**Ash2l, Set1/Ash2 histone methyltransferase complex subunit ASH2, Mus musculus**

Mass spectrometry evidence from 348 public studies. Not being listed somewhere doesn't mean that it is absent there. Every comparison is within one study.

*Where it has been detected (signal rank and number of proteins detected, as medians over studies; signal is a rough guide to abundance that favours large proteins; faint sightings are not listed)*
ML-1 cells — no. 620 of 7000 (1 study)
B cells — no. 620 of 6000 (3 studies, 590 to 2200)
pluripotent stem cells — no. 800 of 7000 (1 study)
retinal progenitor cells — no. 670 of 4700 (1 study)
KP-1 cells — no. 670 of 3600 (1 study)
CGR8 cells — no. 1000 of 6000 (1 study)
KPK cells — no. 800 of 3700 (1 study)
embryo head — no. 1200 of 7400 (1 study)
inhibitory forebrain neurons — no. 890 of 3800 (1 study)
MH22a cells — no. 1200 of 6300 (1 study)
lymph node T cells — no. 1300 of 7000 (1 study)
Th17 cells — no. 1200 of 6000 (1 study)
Hepa 1-6 cells — no. 1200 of 6100 (2 studies, 1200 to 1300)
embryonic stem cells — no. 1100 of 5000 (24 studies, middle half 840 to 1400)
gastruloids — no. 1200 of 5000 (1 study)
posterior presomitic mesoderm — no. 1400 of 7400 (1 study)
anterior presomitic mesoderm — no. 1500 of 7500 (1 study)
NSC-34 cells — no. 1400 of 6300 (1 study)
colon epithelium (Mus musculus with Citrobacter rodentium) — no. 1500 of 6300 (1 study)
T cells — no. 1500 of 6100 (3 studies, 1000 to 1700)
CD4+ T cells — no. 1600 of 7100 (7 studies, 1100 to 2500)
neocortex — no. 1400 of 5100 (1 study)
somites — no. 1700 of 7500 (1 study)
spermatogonia — no. 1500 of 5900 (2 studies, 1200 to 1800)
bone marrow inflammatory monocytes — no. 1600 of 6700 (1 study)
forebrain — no. 1800 of 7600 (1 study)
MutuDC cells — no. 1700 of 6400 (1 study)
spermatocytes — no. 1700 of 7000 (1 study)
Th2 cells — no. 1800 of 7200 (2 studies, 1600 to 2100)
CLU177 cells — no. 1400 of 4100 (1 study)
neural progenitor cells — no. 1500 of 4600 (2 studies, 1500 to 1600)
spinal cord stem cell cultures — no. 1600 of 4900 (1 study)
mIMCD-3 cells — no. 1600 of 5100 (2 studies, 1400 to 1900)
blood progenitor cells — no. 2100 of 8300 (1 study)
primary neurons — no. 2300 of 9200 (1 study)
activated B cells — no. 2100 of 7800 (2 studies, 1800 to 2400)
spleen B cells — no. 1800 of 5900 (2 studies, 1800 to 1900)
naive CD8+ T cells — no. 1600 of 4700 (2 studies, 1500 to 1800)
preCFU-E bone marrow progenitors — no. 1600 of 4400 (1 study)
preMegE bone marrow progenitors — no. 1600 of 4200 (1 study)
embryo — no. 1800 of 5700 (1 study)
Neuro-2a cells — no. 2000 of 6900 (3 studies, 1500 to 2400)
LLC cells — no. 1800 of 5500 (1 study)
B16-F10 cells — no. 2200 of 7400 (1 study)
neural stem cells — no. 1600 of 4000 (3 studies, 940 to 2000)
thymus — no. 2200 of 7800 (3 studies, 1900 to 2900)
MIN6 cells — no. 2300 of 8300 (1 study)
head — no. 2000 of 5800 (1 study)
embryonic cerebral cortex — no. 2000 of 6200 (2 studies, 2000 to 2100)
B16 cells — no. 1900 of 5600 (1 study)
AML cells — no. 1900 of 5600 (1 study)
spleen T cells — no. 1500 of 3300 (1 study)
N9 microglia — no. 2100 of 6300 (1 study)
glomeruli — no. 2600 of 9700 (1 study)
CD8+ T cells — no. 2200 of 6700 (11 studies, middle half 2100 to 2400)
J774A.1 cells — no. 2100 of 5900 (1 study)
cytotoxic T cells — no. 2200 of 6600 (5 studies, 2100 to 2700)
pancreatic epithelial cells — no. 2000 of 5400 (1 study)
marginal zone B cells — no. 1900 of 4900 (1 study)
splenic marginal zone B cells — no. 1900 of 4900 (1 study)
C2C12 cells — no. 2400 of 7200 (1 study)
hematopoietic progenitor cells — no. 2300 of 6600 (1 study)
E0771 cells — no. 2200 of 6000 (1 study)
spinal cord macrophages — no. 2600 of 8400 (1 study)
BMA3.1A7 cells — no. 2100 of 5500 (1 study)
LM3 cells — no. 2200 of 5800 (1 study)
Pfa1 cells — no. 1800 of 4100 (1 study)
kidney medullary cells — no. 1900 of 4200 (1 study)
blastocyst — no. 1900 of 4400 (3 studies, 1100 to 1900)
natural killer cells — no. 2000 of 4600 (1 study)
colon epithelial cells — no. 2200 of 5800 (4 studies, 1500 to 2400)
podocytes — no. 2600 of 7400 (1 study)
forebrain excitatory neurons — no. 2000 of 4700 (1 study)
Ba/F3 cells — no. 2200 of 5300 (2 studies, 2100 to 2300)
hepatoma cells — no. 2800 of 8600 (1 study)
primary myoblasts — no. 2100 of 5000 (2 studies, 1900 to 2400)
activated splenocytes — no. 2100 of 5000 (1 study)
neural retina — no. 2400 of 6200 (2 studies, 2200 to 2600)
microglia — no. 2400 of 6300 (7 studies, 1300 to 3300)
naive CD4+ T cells — no. 2100 of 4500 (1 study)
IMG microglial cells — no. 2700 of 7700 (2 studies, 2000 to 3400)
embryonic fibroblasts — no. 2500 of 6500 (18 studies, middle half 2200 to 3400)
cortical neurons — no. 2400 of 5800 (6 studies, 1800 to 3900)
mini-oocytes — no. 2400 of 6000 (1 study)
leukemia stem cells — no. 2400 of 6100 (2 studies, 2300 to 2500)
cerebral microvessels — no. 1500 of 2300 (1 study)
NIH-3T3 cells — no. 2600 of 6800 (3 studies, 2400 to 2800)
small intestine epithelium — no. 2200 of 4900 (1 study)
ovary — no. 2700 of 6900 (2 studies, 2600 to 2700)
intestinal organoids — no. 2400 of 5300 (2 studies, 2100 to 2600)
liver sinusoidal endothelial cells — no. 2600 of 6500 (1 study)
neuroblastoma tumor — no. 3000 of 8200 (2 studies, 2700 to 3200)
Hoxb8 progenitor cells — no. 2300 of 4800 (1 study)
muscle satellite cells — no. 1700 of 2700 (1 study)
retina — no. 2600 of 5900 (6 studies, 2300 to 3900)
morula — no. 2200 of 4300 (2 studies)
γδT17 cells — no. 2600 of 6100 (1 study)
bone marrow pro/pre-B cells — no. 2200 of 4200 (1 study)
small intestine — no. 2700 of 6000 (2 studies, 1700 to 3700)
fibroblasts — no. 2800 of 6400 (2 studies, 1800 to 3700)
mammary tumor cells — no. 1800 of 2700 (1 study)
Paneth cells — no. 2300 of 4600 (1 study)
forearm bone — no. 2800 of 6400 (1 study)
cortical neurons (Mus musculus with West Nile virus) — no. 2400 of 4800 (1 study)
T-cell blasts — no. 2200 of 4100 (1 study)
immortalized bone marrow-derived macrophages — no. 2600 of 5700 (2 studies, 2400 to 2900)
femur — no. 2800 of 6200 (1 study)
mesangial cells — no. 2100 of 3500 (1 study)
pancreatic cancer cells — no. 3000 of 7100 (1 study)
cortical astrocytes — no. 2900 of 6500 (1 study)
lung tumor — no. 2500 of 5000 (2 studies, 1400 to 3600)
testis — no. 3000 of 7200 (5 studies, 2600 to 4200)
glomerular endothelial cells — no. 2300 of 4000 (1 study)
muscle stem cells — no. 2800 of 5900 (2 studies, 2500 to 3100)
lung fibroblasts — no. 3000 of 7100 (1 study)
lens — no. 2000 of 3200 (1 study)
RAW264.7 cells — no. 2600 of 5100 (4 studies, 1600 to 3100)
small cell lung cancer cells — no. 2800 of 5700 (1 study)
blood basophils — no. 2200 of 3700 (1 study)
round spermatids — no. 2900 of 6100 (2 studies, 2800 to 3000)
kidney glomerulus — no. 3400 of 8800 (1 study)
Paneth cells (Mus musculus with Salmonella enterica) — no. 2500 of 4600 (1 study)
bone marrow neutrophils — no. 2400 of 4100 (2 studies, 2200 to 2600)
MEF cells — no. 2600 of 5100 (1 study)
mast cells — no. 3000 of 6600 (1 study)
BV-2 cells — no. 2900 of 6200 (3 studies, 2600 to 3500)
preosteoclasts — no. 2800 of 5600 (1 study)
pelvis — no. 2900 of 6100 (1 study)
spinal cord neural stem cells — no. 2700 of 5400 (1 study)
cortical cultures (Mus musculus with Human alphaherpesvirus 1) — no. 2400 of 4100 (1 study)
lineage-negative bone marrow cells — no. 2400 of 4000 (1 study)
cerebral cortex — no. 3200 of 6900 (4 studies, 1800 to 4800)
AML12 cells — no. 2900 of 5800 (2 studies, 2500 to 3300)
large intestine — no. 3300 of 7300 (1 study)
lung neutrophils — no. 2400 of 4000 (2 studies, 2400 to 2500)
cardiac outflow tract — no. 3100 of 6200 (1 study)
bone marrow — no. 3400 of 7600 (2 studies)
GT1-7 cells — no. 2500 of 4200 (1 study)
colon — no. 3700 of 8800 (3 studies, 2400 to 4400)
astrocytes — no. 3300 of 6800 (2 studies, 3200 to 3500)
cortical cultures — no. 2600 of 4200 (1 study)
bone marrow monocytes — no. 2600 of 4100 (1 study)
spleen — no. 3400 of 7000 (10 studies, middle half 2400 to 3500)
tenocytes — no. 3200 of 6200 (1 study)
brain endothelial cells — no. 3300 of 6400 (2 studies, 2400 to 4200)
peritoneal exudate cells — no. 2900 of 4700 (1 study)
lung — no. 3400 of 6800 (10 studies, middle half 2500 to 4200)
cancer-associated fibroblasts — no. 3100 of 5500 (1 study)
pancreatic islets — no. 3500 of 7200 (4 studies, 3100 to 3800)
cerebellum — no. 3400 of 6600 (5 studies, 3000 to 3500)
midbrain — no. 3000 of 5100 (1 study)
heart left ventricle — no. 3000 of 5100 (2 studies, 2800 to 3200)
bEnd.3 cells — no. 3200 of 5600 (1 study)
liver endothelial cells — no. 2800 of 4100 (1 study)
peritoneal mast cells — no. 3000 of 4700 (1 study)
intestinal epithelial cells — no. 3800 of 7300 (1 study)
diaphragm — no. 3500 of 6100 (1 study)
subcutaneous adipose tissue — no. 3600 of 6200 (2 studies, 2100 to 5100)
thoracic aorta — no. 4000 of 7900 (1 study)
skin fibroblasts — no. 3400 of 5400 (1 study)
immortalized macrophages — no. 3200 of 4900 (1 study)
hepatocytes — no. 3900 of 7100 (2 studies, 3600 to 4100)
visceral adipose tissue — no. 3700 of 6400 (2 studies, 2400 to 5000)
blood myeloid cells — no. 3600 of 6000 (1 study)
cultured microglia — no. 3900 of 7000 (1 study)
liver-recruited macrophages — no. 3200 of 4600 (1 study)
brain — no. 4000 of 7200 (12 studies, middle half 3100 to 4300)
striatum — no. 3800 of 6500 (3 studies, 2800 to 4100)
pancreatic cancer organoids — no. 3400 of 5100 (1 study)
paw skin — no. 4000 of 6900 (2 studies, 3700 to 4300)
hippocampus — no. 3700 of 5900 (6 studies, 2300 to 4800)
bone marrow-derived macrophages — no. 3900 of 6300 (5 studies, 1200 to 4100)
liver — no. 3900 of 6500 (17 studies, middle half 3600 to 4300)
kidney — no. 4100 of 7100 (8 studies, middle half 3300 to 4800)
brown adipose tissue — no. 3900 of 6300 (2 studies, 3100 to 4700)
ileum — no. 3900 of 6100 (1 study)
glomerulus — no. 4000 of 6300 (3 studies, 3600 to 4100)
spinal cord — no. 4200 of 6900 (1 study)
thalamus — no. 4700 of 8800 (1 study)
distal colon — no. 4000 of 6000 (1 study)
peritoneal macrophages — no. 4400 of 6800 (1 study)
intestine — no. 4700 of 7800 (2 studies, 4500 to 5000)
stomach — no. 4700 of 7700 (2 studies, 4600 to 4900)
gonadal adipose tissue — no. 4300 of 6400 (1 study)
subcutaneous white adipose tissue — no. 4200 of 6100 (3 studies, 3100 to 4900)
dorsal root ganglion — no. 5100 of 8800 (2 studies, 5000 to 5200)
prefrontal cortex — no. 4400 of 6300 (2 studies, 4300 to 4500)
hippocampal neurons — no. 5100 of 8000 (1 study)
pancreas — no. 5500 of 7900 (1 study)

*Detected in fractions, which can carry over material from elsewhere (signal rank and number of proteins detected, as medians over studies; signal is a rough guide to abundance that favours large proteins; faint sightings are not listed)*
C2C12 cells, nucleus — no. 600 of 5800 (1 study)
embryonic fibroblasts, chromatin gradient fraction 3 — no. 250 of 990 (1 study)
embryonic stem cells, nuclear extract — no. 590 of 3200 (2 studies, 500 to 680)
embryonic stem cells, chromatin — no. 680 of 3700 (4 studies, 570 to 780)
pluripotent stem cells, chromatin — no. 860 of 5600 (1 study)
embryonic fibroblasts, chromatin gradient fraction 2 — no. 520 of 1900 (1 study)
brain, pericentric heterochromatin — no. 670 of 2800 (1 study)
brain, nucleus — no. 750 of 3100 (1 study)
early differentiated embryonic stem cells, chromatin — no. 910 of 4200 (1 study)
embryonic stem cells, cytosol — no. 860 of 3300 (1 study)
embryonic stem cells, nucleus — no. 980 of 4200 (3 studies, 820 to 1200)
embryonic stem cells, mitotic chromosomes — no. 890 of 3100 (1 study)
epiblast stem cells, chromatin — no. 1100 of 4000 (1 study)
brain microvessels, microvascular fragments — no. 2500 of 9100 (1 study)

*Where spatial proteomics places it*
nucleus, including nuclear pore complex — cortical neurons

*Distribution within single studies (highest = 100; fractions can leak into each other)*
blastocyst 100, late 1-cell embryo 37, MII oocytes 36, late 2-cell embryo 32, down to 4-cell embryo 24
microglia 100, BV-2 cells 24, cultured microglia 14
cerebellum 100, cerebral cortex 50, hippocampus 49
small intestine 100, large intestine 49, spleen 46, bone marrow 43, down to liver 20
fractions of neural stem cells: nucleus 100, cytosol 49, whole 44
cerebellum 100, olfactory bulb 63, striatum 51, hippocampus 50, down to frontal cortex 44

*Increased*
trametinib plus nintedanib (3 days) vs untreated — secreted proteins in concentrated culture supernatant of mouse 9091 pancreatic cancer cells — 3.5-fold (n=3)
trametinib plus nintedanib (7 days) vs untreated — secreted proteins in concentrated culture supernatant of mouse 9091 pancreatic cancer cells — 3.9-fold (n=3)
day 3 vs day 0 of reprogramming, wild-type — mouse embryonic fibroblasts and early iPSC colonies during reprogramming with Yamanaka factors — 1.6-fold (n=3)
2i + LIF medium vs serum + LIF medium — chromatin purified by SPACE from 46C mouse embryonic stem cells — 1.7-fold (n=2)
postnatal day 30 vs postnatal day 1, wild type — whole lenses of postnatal day 30 C57BL/6J mice vs whole lenses of postnatal day 1 C57BL/6J mice — 1.4-fold (n=3)
advanced NASH (fibrotic) vs normal — liver of mice — 1.6-fold (n=8)
Ndufs4 knockout vs non-targeting control — allograft tumors of mouse melanoma cells grown in C57BL/6 mice — 1.5-fold (n=4)
4F mini-oocytes (day 21) vs in vivo fully grown oocytes — oocyte-like cells (mini-oocytes) induced in culture from mouse embryonic stem cells vs fully grown oocytes collected from ovaries of mice — 3.6-fold (n=3)
8F mini-oocytes (day 21) vs in vivo fully grown oocytes — oocyte-like cells (mini-oocytes) induced in culture from mouse embryonic stem cells vs fully grown oocytes collected from ovaries of mice — 3.2-fold (n=3)

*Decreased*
anti-IgM (40 h) vs naive — B cells purified from lymph nodes of adult C57BL/6 mice — 1.6-fold (n=3)
anti-IgM + anti-CD40 (40 h) vs naive — B cells purified from lymph nodes of adult C57BL/6 mice — 1.6-fold (n=3)
anti-IgM + anti-CD40 + IL-4 (40 h) vs naive — B cells purified from lymph nodes of adult C57BL/6 mice — 1.7-fold (n=3)
anti-IgM + IL-4 (40 h) vs naive — B cells purified from lymph nodes of adult C57BL/6 mice — 1.5-fold (n=3)
Compound 27 Elovl1 inhibitor (5 days) vs vehicle — cytoplasmic fraction of bone marrow cells from INR leukemic mice co-cultured with bone marrow endothelial cells — 1.7-fold (n=3)
72 h vs 0 h — mouse embryonic stem cell-derived gastruloids — 1.9-fold (n=3)
96 h vs 0 h — mouse embryonic stem cell-derived gastruloids — 2.3-fold (n=3)
120 h vs 0 h — mouse embryonic stem cell-derived gastruloids — 2-fold (n=3)
day 4 neutrophils vs day 0 progenitors, control cells — neutrophils differentiated from mouse Hoxb8 cells for 4 days vs mouse Hoxb8 cell-derived progenitors, before differentiation — 1.9-fold (n=3)
4 weeks vs 1 week of age — kidney of C57BL/6J mice — 1.6-fold (n=10)
P0 vs E17 — neocortex lysate of CD-1 mice — 1.7-fold (n=3)
beta-cell Vps41 knockout vs floxed control — pancreatic islets of female mice — 1.7-fold (n=3)
early pachytene vs zygotene spermatocytes — sorted male germ cells from mouse testis — 1.6-fold (n=3)

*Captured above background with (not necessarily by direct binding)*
anti-Menin pull-down vs control IgG pull-down — cerebral cortex of E18.5 mouse embryos — quantified only in Menin IP (n=2)
10 µM sterculic acid vs vehicle, no LPS — streptavidin pull-downs of biotin-tetrazine clicked proteins from mouse DC2.4 dendritic cells — 2.1-fold (n=3)
anti-ARID1A pull-down vs IgG control pull-down — immunoprecipitates from mouse embryonic stem cells — 18-fold (n=2)
TET1 pull-down from wild-type cells vs Tet1 knockout cells — anti-TET1 ChIP-MS pull-downs from mouse embryonic stem cells grown in serum plus LIF — 3.3-fold (n=3)
biotin-labelled p300 proximity pull-down vs no-biotin control — streptavidin pull-downs from mouse embryonic stem cells expressing a p300 proximity-labelling fusion — quantified only in Plus biotin (n=6)
biotin-labelled p300 proximity pull-down vs no-biotin control — streptavidin pull-downs from mouse gastruloids expressing a p300 proximity-labelling fusion — 5.2-fold (n=3)

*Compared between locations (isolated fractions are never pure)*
isolated brain endothelial cells vs full brain tissue — Mus musculus — 5.6-fold higher (n=4)
cerebellum vs frontal cortex — Mus musculus — 2.2-fold higher (n=8)
nucleus vs whole cell input — mouse neural stem cells — 2.3-fold higher (n=4)
nucleus vs cytosol — mouse neural stem cells — 2-fold higher (n=4)
pDC vs cDC1 — Mus musculus — 1.5-fold higher (n=4)
thymus vs spleen — Mus musculus — 2.6-fold higher (n=3)